== Peptidase M20 dimerisation domain-containing protein (LOC100794121) in Glycine max ==

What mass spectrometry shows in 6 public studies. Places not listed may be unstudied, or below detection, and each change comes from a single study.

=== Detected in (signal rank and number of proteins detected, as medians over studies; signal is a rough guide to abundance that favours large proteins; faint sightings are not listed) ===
• root | rank 1100 of 5500 (1 study)
• leaf | rank 990 of 4500 (2 studies, 800 to 1200)
• alternative protein food | rank 1400 of 4300 (1 study)
• seed | rank 1500 of 3500 (1 study)
• radicle | rank 1800 of 3100 (1 study)